FAM221A (Protein FAM221A), Homo sapiens

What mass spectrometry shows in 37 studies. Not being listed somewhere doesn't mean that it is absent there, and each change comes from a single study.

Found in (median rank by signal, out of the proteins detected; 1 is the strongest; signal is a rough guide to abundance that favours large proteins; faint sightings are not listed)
motor cortex  rank 2000 of 3000 (1 study)
COR-L24 cells  rank 4200 of 8500 (1 study)
SH-SY5Y cells  rank 4200 of 7300 (6 studies, 3100 to 5400)
Merkel cell carcinoma xenograft tumor (Homo sapiens with Mus musculus)  rank 5100 of 11000 (1 study)
NALM-6 cells  rank 4500 of 8100 (1 study)
Jurkat cells  rank 4300 of 6500 (1 study)
NCI-H660 cells  rank 5200 of 9500 (1 study)
OVCAR-8 cells  rank 4400 of 6600 (1 study)
T-ALL cells  rank 5100 of 7500 (1 study)
HEK293T cells  rank 5200 of 7600 (1 study)
PANC-1 cells  rank 5300 of 7800 (1 study)
MDA-MB-468 cells  rank 6500 of 11000 (1 study)
prefrontal cortex  rank 5800 of 8500 (1 study)
induced pluripotent stem cells  rank 6000 of 8700 (4 studies, 4400 to 6700)
iPSC-derived dopaminergic neurons  rank 6100 of 8800 (1 study)
iPSC-derived cardiomyocytes  rank 7300 of 11000 (1 study)

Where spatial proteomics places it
cytosol  iNeurons

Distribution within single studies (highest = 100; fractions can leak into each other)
CAL-51 cells 100, MDA-MB-157 cells 59, MCF7 cells 51, T47D cells 49, down to BT-20 cells 27
MDA-MB-468 cells 100, SUM185PE cells 61, HCC1599 cells 55, MDA-MB-453 cells 54, down to HCC2157 cells 39
Jurkat cells 100, HPB-ALL cells 90, MOLT-4 cells 73, A3 cells 67, down to MOLT-16 cells 4

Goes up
COX6B1 knockout vs wild type, in human HEK293 cells: 1.8× (n=3)
chronic heat stress 39 °C for 4 days vs 37 °C, Hsp90β knockout, in human HEK293T cells: 2.7× (n=3)
day 7 of neuronal induction vs undifferentiated iPSCs, in human iPSC-derived cells carrying doxycycline-inducible NGN2, cultured feeder-free: 1.8× (n=3)
large cell neuroendocrine carcinoma vs adenocarcinoma, in early-stage non-small cell lung cancer tumours: 2× (n=10)
long-term estrogen-deprived (LTED) vs parental, both serum-starved and unstimulated, in human MCF7 breast cancer cells: 3.7× (n=3)
long-term estrogen-deprived (LTED) cells in their own estrogen-free medium vs parental cells in normal medium, in human MCF7 breast cancer cells: 5.1× (n=3)
long-term estrogen deprivation vs parental regular medium, in human MCF7 breast cancer cells: 7.9× (n=3)
compound T (48 h) vs DMSO, in human PC3 cells: 1.6× (n=3)
heterozygous USP7 knockout vs wild type, differentiated, in human SH-SY5Y neuroblastoma cells: 2.2× (n=3)

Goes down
day 17 of differentiation vs day 0, in human induced pluripotent stem cells differentiated into keratinocytes in culture: 3× (n=5)
palbociclib (7 days) vs DMSO, in serum-containing medium, in human MDA-MB-231 breast cancer cells: 1.4× (n=2)
palbociclib (7 days) vs DMSO, serum-free medium for the last 24 h, in human MDA-MB-231 breast cancer cells: 1.4× (n=3)

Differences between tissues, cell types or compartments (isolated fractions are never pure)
nucleus vs cytosol, resting cells, in Homo sapiens CD4+ T cells: 2.1× lower (n=3)
membrane/organelle fraction vs cytosol, resting cells, in Homo sapiens CD4+ T cells: 2.2× lower (n=3)